**Sus scrofa RBM26 (RNA binding motif protein 26) [A0A287B9Y9]**

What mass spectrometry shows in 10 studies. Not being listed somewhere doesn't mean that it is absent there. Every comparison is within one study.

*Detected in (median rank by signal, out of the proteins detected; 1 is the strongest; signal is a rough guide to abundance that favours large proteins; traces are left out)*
granulosa cells | no. 1100 of 3700 (2 studies, 500 to 1700)
pancreas | no. 2900 of 6500 (2 studies, 2700 to 3100)
pancreatic ductal organoids | no. 3300 of 8300 (1 study)
pituitary gland | no. 3000 of 6400 (1 study)
duodenum | no. 2300 of 3500 (1 study)
left ventricle | no. 2900 of 5000 (1 study)
right atrium | no. 3000 of 5200 (1 study)
right ventricle | no. 3000 of 5000 (1 study)
left atrium | no. 3100 of 5200 (1 study)
anterior pituitary cells | no. 3600 of 6400 (1 study)
liver | no. 3500 of 5600 (1 study)